== GLYMA_06G194900, Chlorophyll a-b binding protein, chloroplastic in Glycine max ==

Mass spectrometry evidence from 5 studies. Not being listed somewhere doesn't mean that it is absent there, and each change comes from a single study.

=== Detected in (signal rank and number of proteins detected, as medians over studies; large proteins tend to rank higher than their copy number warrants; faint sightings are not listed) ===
leaf	rank 83 of 1800 (4 studies, 55 to 220)
leaf (Glycine max with Tetranychus urticae)	rank 140 of 840 (1 study)
root	rank 2300 of 5500 (1 study)

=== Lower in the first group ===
roots including hypocotyl of 4-day-old soybean seedlings, flooding-tolerant mutant line | flooding (2 days) vs non-flooded, in mutant line | 2.1x (n=3)